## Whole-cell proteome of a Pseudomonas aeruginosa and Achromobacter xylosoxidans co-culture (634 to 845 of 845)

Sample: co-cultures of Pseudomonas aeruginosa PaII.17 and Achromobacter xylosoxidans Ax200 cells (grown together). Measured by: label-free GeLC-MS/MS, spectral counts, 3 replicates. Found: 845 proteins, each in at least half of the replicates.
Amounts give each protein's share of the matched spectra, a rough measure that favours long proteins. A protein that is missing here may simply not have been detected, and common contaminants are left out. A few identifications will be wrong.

Id	Protein	Matched species	Amount (%)
WP_107316360.1	SPFH domain-containing protein	Achromobacter xylosoxidans	0.022
WP_057380910.1	FAD-binding and (Fe-S)-binding domain-containing protein	Pseudomonas aeruginosa	0.022
WP_006388942.1	bifunctional 4-hydroxy-2-oxoglutarate aldolase/2-dehydro-3-deoxy-phosphogluconate aldolase	Achromobacter xylosoxidans	0.021
WP_020926233.1	2-methylaconitate cis-trans isomerase PrpF	Achromobacter xylosoxidans	0.021
WP_076468077.1	class I SAM-dependent methyltransferase	Achromobacter xylosoxidans	0.021
WP_246892591.1	malate dehydrogenase (quinone)	Achromobacter xylosoxidans	0.021
WP_020929014.1	adenosylmethionine--8-amino-7-oxononanoate transaminase	Achromobacter xylosoxidans	0.021
WP_020925148.1	peptide-methionine (S)-S-oxide reductase MsrA	Achromobacter xylosoxidans	0.021
WP_247073034.1	dihydroorotase	Pseudomonas aeruginosa	0.021
WP_080911767.1	phosphoribosylformylglycinamidine cyclo-ligase	Pseudomonas aeruginosa	0.021
WP_107315996.1	5-methyltetrahydropteroyltriglutamate--homocysteine S-methyltransferase	Achromobacter xylosoxidans	0.021
WP_107316738.1	aldo/keto reductase	Achromobacter xylosoxidans	0.021
WP_006385247.1	flagellar hook capping FlgD N-terminal domain-containing protein	Achromobacter xylosoxidans	0.021
WP_247072916.1	phosphoenolpyruvate--protein phosphotransferase	Pseudomonas aeruginosa	0.021
WP_034021261.1	type 4a pilus biogenesis protein PilY1	Pseudomonas aeruginosa	0.021
WP_054439952.1	fumarylacetoacetate hydrolase family protein	Achromobacter xylosoxidans	0.021
WP_054440531.1	FMN-binding glutamate synthase family protein	Achromobacter xylosoxidans	0.021
WP_006389039.1	DNA repair protein RecN	Achromobacter xylosoxidans	0.021
WP_049053500.1	ABC transporter substrate-binding protein	Achromobacter xylosoxidans	0.02
WP_020927343.1	flagellar hook-associated protein FlgK	Achromobacter xylosoxidans	0.02
WP_107316171.1	GNAT family N-acetyltransferase	Achromobacter xylosoxidans	0.02
WP_107315866.1	MT-A70 family methyltransferase	Achromobacter xylosoxidans	0.02
selD	Selenide, water dikinase	Pseudomonas aeruginosa	0.02
WP_054441012.1	pyridoxamine 5'-phosphate oxidase family protein	Achromobacter xylosoxidans	0.02
WP_024070543.1	siderophore-interacting protein	Achromobacter xylosoxidans	0.02
WP_175607086.1	glycine--tRNA ligase subunit alpha	Pseudomonas aeruginosa	0.02
WP_054484982.1	acetate kinase	Achromobacter xylosoxidans	0.02
WP_006388973.1	type II toxin-antitoxin system VapB family antitoxin	Achromobacter xylosoxidans	0.019
WP_020926663.1	alanyl-tRNA editing protein	Achromobacter xylosoxidans	0.019
WP_006384186.1	threonine ammonia-lyase, biosynthetic	Achromobacter xylosoxidans	0.019
WP_047992512.1	peroxide stress protein YaaA	Achromobacter xylosoxidans	0.019
PA3004	S-methyl-5'-thioinosine phosphorylase	Pseudomonas aeruginosa	0.019
WP_176605861.1	cysteine--tRNA ligase	Pseudomonas aeruginosa	0.019
gltX	Glutamate--tRNA ligase	Pseudomonas aeruginosa	0.019
WP_107315679.1	SDR family NAD(P)-dependent oxidoreductase	Achromobacter xylosoxidans	0.019
WP_196797930.1	2-isopropylmalate synthase	Pseudomonas aeruginosa	0.019
mliC	Membrane-bound lysozyme inhibitor of C-type lysozyme	Pseudomonas aeruginosa	0.019
argF	Ornithine carbamoyltransferase, anabolic	Pseudomonas aeruginosa	0.019
WP_107316249.1	nitronate monooxygenase family protein	Achromobacter xylosoxidans	0.019
WP_023100134.1	thiazole synthase	Pseudomonas aeruginosa	0.019
fimL	Scaffold protein FimL	Pseudomonas aeruginosa	0.019
WP_054472216.1	type I methionyl aminopeptidase	Achromobacter xylosoxidans	0.019
WP_020925062.1	polynucleotide adenylyltransferase PcnB	Achromobacter xylosoxidans	0.019
WP_049052733.1	hypothetical protein	Achromobacter xylosoxidans	0.019
WP_054485570.1	cob(I)yrinic acid a,c-diamide adenosyltransferase	Achromobacter xylosoxidans	0.019
WP_281439532.1	uroporphyrinogen-III C-methyltransferase	Pseudomonas aeruginosa	0.019
WP_054471959.1	TonB-dependent siderophore receptor	Achromobacter xylosoxidans	0.018
WP_155684459.1	ATP-binding protein	Pseudomonas aeruginosa	0.018
WP_246892545.1	SDR family oxidoreductase	Achromobacter xylosoxidans	0.018
WP_020924761.1	choline BCCT transporter BetT	Achromobacter xylosoxidans	0.018
tpx	Thiol peroxidase	Pseudomonas aeruginosa	0.018
WP_080911852.1	formate dehydrogenase-N subunit alpha	Pseudomonas aeruginosa	0.018
WP_107316740.1	VOC family protein	Achromobacter xylosoxidans	0.018
edd	Phosphogluconate dehydratase	Pseudomonas aeruginosa	0.017
WP_026383598.1	SCP2 sterol-binding domain-containing protein	Achromobacter xylosoxidans	0.017
WP_107315630.1	ABC transporter substrate-binding protein	Achromobacter xylosoxidans	0.017
WP_006389332.1	GNAT family N-acetyltransferase	Achromobacter xylosoxidans	0.017
WP_107316349.1	DNA polymerase III subunit delta	Achromobacter xylosoxidans	0.017
WP_107316782.1	CocE/NonD family hydrolase	Achromobacter xylosoxidans	0.017
WP_246892674.1	DUF502 domain-containing protein	Achromobacter xylosoxidans	0.017
WP_107316865.1	ABC transporter substrate-binding protein	Achromobacter xylosoxidans	0.017
WP_241120252.1	cell envelope integrity protein TolA, partial	Achromobacter xylosoxidans	0.017
WP_107316743.1	IclR family transcriptional regulator	Achromobacter xylosoxidans	0.017
WP_023126885.1	polyamine ABC transporter substrate-binding protein	Pseudomonas aeruginosa	0.017
WP_053500344.1	phosphoenolpyruvate carboxylase	Achromobacter xylosoxidans	0.017
WP_246892505.1	MotA/TolQ/ExbB proton channel family protein	Achromobacter xylosoxidans	0.017
WP_006386630.1	4-hydroxy-3-polyprenylbenzoate decarboxylase	Achromobacter xylosoxidans	0.017
WP_024068102.1	Maf-like protein	Achromobacter xylosoxidans	0.017
WP_006385000.1	esterase	Achromobacter xylosoxidans	0.017
WP_020925832.1	shikimate kinase	Achromobacter xylosoxidans	0.017
WP_223308641.1	Crp/Fnr family transcriptional regulator	Achromobacter xylosoxidans	0.017
WP_080911699.1	chemotaxis protein CheA	Pseudomonas aeruginosa	0.017
secD	Protein translocase subunit SecD	Pseudomonas aeruginosa	0.017
WP_049054087.1	hypothetical protein	Achromobacter xylosoxidans	0.017
WP_227739956.1	excinuclease ABC subunit UvrB	Achromobacter xylosoxidans	0.017
WP_107315967.1	oligopeptide transporter, OPT family	Achromobacter xylosoxidans	0.017
WP_035181083.1	glycosyltransferase family 9 protein	Achromobacter xylosoxidans	0.017
WP_107315623.1	DUF87 domain-containing protein	Achromobacter xylosoxidans	0.017
WP_107316811.1	tripartite tricarboxylate transporter substrate binding protein	Achromobacter xylosoxidans	0.017
WP_024067617.1	permease-like cell division protein FtsX	Achromobacter xylosoxidans	0.017
WP_107316404.1	NosR/NirI family protein	Achromobacter xylosoxidans	0.017
WP_107316112.1	glucose-6-phosphate isomerase	Achromobacter xylosoxidans	0.016
WP_023130602.1	glutamine--fructose-6-phosphate transaminase (isomerizing)	Pseudomonas aeruginosa	0.016
WP_107315905.1	alpha/beta fold hydrolase	Achromobacter xylosoxidans	0.016
ptsN	Nitrogen regulatory protein	Pseudomonas aeruginosa	0.016
WP_107316642.1	glutathione S-transferase N-terminal domain-containing protein	Achromobacter xylosoxidans	0.016
WP_035183690.1	GNAT family N-acetyltransferase	Achromobacter xylosoxidans	0.016
WP_024070098.1	ATP-binding protein	Achromobacter xylosoxidans	0.016
WP_246892671.1	DUF748 domain-containing protein	Achromobacter xylosoxidans	0.016
WP_020926449.1	thiol:disulfide interchange protein DsbG	Achromobacter xylosoxidans	0.016
WP_247072897.1	FAD-binding oxidoreductase	Pseudomonas aeruginosa	0.015
WP_079382961.1	DGQHR domain-containing protein	Pseudomonas aeruginosa	0.015
WP_080911875.1	3-dehydroquinate synthase	Pseudomonas aeruginosa	0.015
WP_107316040.1	DUF1254 domain-containing protein	Achromobacter xylosoxidans	0.015
purK	N5-carboxyaminoimidazole ribonucleotide synthase	Pseudomonas aeruginosa	0.015
WP_202414005.1	pyridoxine 5'-phosphate synthase	Pseudomonas aeruginosa	0.015
mexA	Multidrug resistance protein MexA	Pseudomonas aeruginosa	0.015
purE	N5-carboxyaminoimidazole ribonucleotide mutase	Pseudomonas aeruginosa	0.015
glmU	Bifunctional protein GlmU	Pseudomonas aeruginosa	0.015
WP_107315800.1	FAD-binding oxidoreductase	Achromobacter xylosoxidans	0.015
WP_053498703.1	TetR/AcrR family transcriptional regulator	Achromobacter xylosoxidans	0.015
bamD	Outer membrane protein assembly factor BamD	Pseudomonas aeruginosa	0.015
WP_107316666.1	c-type cytochrome	Achromobacter xylosoxidans	0.015
WP_006389938.1	tRNA (cytidine(34)-2'-O)-methyltransferase	Achromobacter xylosoxidans	0.015
WP_047992772.1	SCO family protein	Achromobacter xylosoxidans	0.015
WP_107316778.1	uracil-DNA glycosylase	Achromobacter xylosoxidans	0.015
WP_020927356.1	flagellar protein export ATPase FliI	Achromobacter xylosoxidans	0.015
nuoE	NADH-quinone oxidoreductase subunit E	Pseudomonas aeruginosa	0.015
WP_006389182.1	GntR family transcriptional regulator	Achromobacter xylosoxidans	0.015
mscL	Large-conductance mechanosensitive channel	Pseudomonas aeruginosa	0.015
WP_006385214.1	IclR family transcriptional regulator	Achromobacter xylosoxidans	0.015
WP_107316867.1	NAD(P)/FAD-dependent oxidoreductase	Achromobacter xylosoxidans	0.015
WP_246892557.1	molybdopterin-synthase adenylyltransferase MoeB	Achromobacter xylosoxidans	0.015
WP_107316226.1	SURF1 family protein	Achromobacter xylosoxidans	0.015
WP_054518275.1	TetR/AcrR family transcriptional regulator	Achromobacter xylosoxidans	0.015
WP_031755692.1	Na(+)-translocating NADH-quinone reductase subunit A	Pseudomonas aeruginosa	0.014
WP_246892558.1	retention module-containing protein, partial	Achromobacter xylosoxidans	0.014
WP_246892706.1	VCBS domain-containing protein, partial	Achromobacter xylosoxidans	0.014
WP_107316783.1	glycosyltransferase	Achromobacter xylosoxidans	0.014
WP_107316402.1	ABC transporter ATP-binding protein	Achromobacter xylosoxidans	0.014
WP_107316259.1	anthranilate phosphoribosyltransferase	Achromobacter xylosoxidans	0.014
WP_227740128.1	glycosyltransferase family 4 protein	Achromobacter xylosoxidans	0.014
WP_241134784.1	LysR family transcriptional regulator	Achromobacter xylosoxidans	0.014
WP_006388807.1	inositol monophosphatase family protein	Achromobacter xylosoxidans	0.014
WP_020927369.1	SPOR domain-containing protein	Achromobacter xylosoxidans	0.014
WP_023090486.1	serine protease inhibitor ecotin	Pseudomonas aeruginosa	0.014
WP_107315960.1	propionate--CoA ligase	Achromobacter xylosoxidans	0.014
WP_107315894.1	sugar kinase	Achromobacter xylosoxidans	0.014
WP_107315864.1	LTA synthase family protein	Achromobacter xylosoxidans	0.014
WP_054518306.1	MetQ/NlpA family ABC transporter substrate-binding protein	Achromobacter xylosoxidans	0.014
WP_054472706.1	lipocalin family protein	Achromobacter xylosoxidans	0.014
WP_054472432.1	TAXI family TRAP transporter solute-binding subunit	Achromobacter xylosoxidans	0.014
WP_054471744.1	LysR substrate-binding domain-containing protein	Achromobacter xylosoxidans	0.014
WP_054471724.1	phosphoenolpyruvate hydrolase family protein	Achromobacter xylosoxidans	0.014
WP_049052877.1	glycosyltransferase family 4 protein	Achromobacter xylosoxidans	0.014
WP_024068714.1	hypothetical protein	Achromobacter xylosoxidans	0.014
WP_107316119.1	class I SAM-dependent DNA methyltransferase	Achromobacter xylosoxidans	0.014
WP_020925997.1	HAD hydrolase-like protein	Achromobacter xylosoxidans	0.014
WP_246892524.1	relaxase/mobilization nuclease and DUF3363 domain-containing protein	Achromobacter xylosoxidans	0.014
WP_006385524.1	Cys-tRNA(Pro) deacylase	Achromobacter xylosoxidans	0.014
argH	Argininosuccinate lyase	Pseudomonas aeruginosa	0.013
WP_024070309.1	NADP(H)-dependent aldo-keto reductase	Achromobacter xylosoxidans	0.013
WP_107316478.1	poly-beta-1,6 N-acetyl-D-glucosamine export porin PgaA	Achromobacter xylosoxidans	0.013
WP_070783379.1	bifunctional phosphopantothenoylcysteine decarboxylase/phosphopantothenate--cysteine ligase CoaBC	Achromobacter xylosoxidans	0.013
WP_060721619.1	3-hydroxyacyl-CoA dehydrogenase NAD-binding domain-containing protein	Achromobacter xylosoxidans	0.013
WP_054471983.1	alpha-ketoglutarate dehydrogenase	Achromobacter xylosoxidans	0.013
WP_045953163.1	hypothetical protein	Achromobacter xylosoxidans	0.013
WP_045953099.1	phosphoenolpyruvate--protein phosphotransferase	Achromobacter xylosoxidans	0.012
WP_107315892.1	tRNA threonylcarbamoyladenosine dehydratase	Achromobacter xylosoxidans	0.012
WP_107316488.1	pyruvate dehydrogenase (acetyl-transferring), homodimeric type	Achromobacter xylosoxidans	0.012
fleQ	Transcriptional regulator FleQ	Pseudomonas aeruginosa	0.012
WP_080911812.1	carboxylating nicotinate-nucleotide diphosphorylase	Pseudomonas aeruginosa	0.012
WP_220274326.1	glycine oxidase ThiO	Pseudomonas aeruginosa	0.012
WP_080911439.1	tRNA preQ1(34) S-adenosylmethionine ribosyltransferase-isomerase QueA	Pseudomonas aeruginosa	0.012
WP_153065804.1	hypothetical protein	Achromobacter xylosoxidans	0.012
WP_247072975.1	hypothetical protein	Pseudomonas aeruginosa	0.012
WP_026383567.1	VOC family protein	Achromobacter xylosoxidans	0.012
WP_107316814.1	YggS family pyridoxal phosphate-dependent enzyme	Achromobacter xylosoxidans	0.011
ddlB	D-alanine--D-alanine ligase B	Pseudomonas aeruginosa	0.011
WP_023131585.1	metalloprotease PmbA	Pseudomonas aeruginosa	0.011
WP_080911371.1	SDR family oxidoreductase	Pseudomonas aeruginosa	0.011
WP_058207611.1	DSD1 family PLP-dependent enzyme	Achromobacter xylosoxidans	0.011
WP_107315856.1	VOC family protein	Achromobacter xylosoxidans	0.011
WP_071535771.1	DUF6392 family protein	Pseudomonas aeruginosa	0.011
ftsA	Cell division protein FtsA	Pseudomonas aeruginosa	0.011
WP_107316692.1	TlpA disulfide reductase family protein	Achromobacter xylosoxidans	0.011
WP_107316469.1	Zn-dependent hydrolase	Achromobacter xylosoxidans	0.011
WP_054444722.1	NUDIX domain-containing protein	Achromobacter xylosoxidans	0.011
WP_080911892.1	heme biosynthesis protein HemY	Pseudomonas aeruginosa	0.011
WP_233436956.1	BglII/BstYI family type II restriction endonuclease	Achromobacter xylosoxidans	0.011
WP_003110889.1	penicillin-binding protein 1A	Pseudomonas aeruginosa	0.011
speA	Biosynthetic arginine decarboxylase	Pseudomonas aeruginosa	0.011
WP_012613485.1	cystine ABC transporter substrate-binding protein	Pseudomonas aeruginosa	0.011
WP_058132591.1	methyl-accepting chemotaxis protein PctB, partial	Pseudomonas aeruginosa	0.011
WP_054445716.1	phospholipase D family protein	Achromobacter xylosoxidans	0.011
WP_080911861.1	phosphoribosylamine--glycine ligase	Pseudomonas aeruginosa	0.011
WP_053499653.1	NADH:flavin oxidoreductase/NADH oxidase	Achromobacter xylosoxidans	0.011
WP_035184254.1	winged helix-turn-helix domain-containing protein	Achromobacter xylosoxidans	0.011
WP_020928850.1	4-hydroxythreonine-4-phosphate dehydrogenase PdxA	Achromobacter xylosoxidans	0.011
WP_020928973.1	GntR family transcriptional regulator	Achromobacter xylosoxidans	0.011
WP_024068095.1	electron transport complex subunit RsxB	Achromobacter xylosoxidans	0.011
WP_024069823.1	acetyl-CoA C-acetyltransferase	Achromobacter xylosoxidans	0.011
WP_024070355.1	TetR/AcrR family transcriptional regulator	Achromobacter xylosoxidans	0.011
WP_006389469.1	ABC transporter substrate-binding protein	Achromobacter xylosoxidans	0.011
WP_006388694.1	DNA polymerase III subunit epsilon	Achromobacter xylosoxidans	0.011
WP_107316716.1	indolepyruvate ferredoxin oxidoreductase family protein	Achromobacter xylosoxidans	0.011
WP_020925236.1	LysR substrate-binding domain-containing protein	Achromobacter xylosoxidans	0.011
WP_104414123.1	3-deoxy-D-manno-octulosonic acid kinase	Achromobacter xylosoxidans	0.011
pilI	Protein PilI	Pseudomonas aeruginosa	0.011
WP_080911628.1	dihydrolipoamide acetyltransferase family protein	Pseudomonas aeruginosa	0.011
WP_023125402.1	NADH:flavin oxidoreductase/NADH oxidase	Pseudomonas aeruginosa	0.011
WP_107316741.1	tRNA guanosine(34) transglycosylase Tgt	Achromobacter xylosoxidans	0.011
WP_192888229.1	type II restriction endonuclease subunit M	Achromobacter xylosoxidans	0.0099
WP_325048563.1	metallophosphoesterase	Achromobacter xylosoxidans	0.0099
WP_006386583.1	TetR/AcrR family transcriptional regulator	Achromobacter xylosoxidans	0.0099
WP_035182048.1	Zn-dependent hydrolase	Achromobacter xylosoxidans	0.0099
WP_107315697.1	ATP-binding cassette domain-containing protein	Achromobacter xylosoxidans	0.0099
WP_107315994.1	diguanylate cyclase	Achromobacter xylosoxidans	0.0099
algR	Positive alginate biosynthesis regulatory protein	Pseudomonas aeruginosa	0.0097
WP_104413482.1	CYTH and CHAD domain-containing protein	Achromobacter xylosoxidans	0.0097
WP_038503967.1	exodeoxyribonuclease VII large subunit	Achromobacter xylosoxidans	0.0097
WP_107316742.1	tRNA preQ1(34) S-adenosylmethionine ribosyltransferase-isomerase QueA	Achromobacter xylosoxidans	0.0097
WP_124125246.1	acetate--CoA ligase	Pseudomonas aeruginosa	0.0097
WP_053501016.1	response regulator transcription factor	Achromobacter xylosoxidans	0.0097
WP_107315645.1	NAD(P)-binding oxidoreductase	Achromobacter xylosoxidans	0.0097
WP_107316477.1	poly-beta-1,6-N-acetyl-D-glucosamine N-deacetylase PgaB	Achromobacter xylosoxidans	0.0097
WP_026384091.1	hypothetical protein	Achromobacter xylosoxidans	0.0097
WP_107316691.1	D-alanine--poly(phosphoribitol) ligase	Achromobacter xylosoxidans	0.0097
WP_026383795.1	glutathione S-transferase	Achromobacter xylosoxidans	0.0097
WP_107316665.1	ankyrin repeat domain-containing protein	Achromobacter xylosoxidans	0.0097
WP_006388589.1	LPS export ABC transporter permease LptG	Achromobacter xylosoxidans	0.0097
WP_107316826.1	tRNA (guanosine(37)-N1)-methyltransferase TrmD	Achromobacter xylosoxidans	0.0097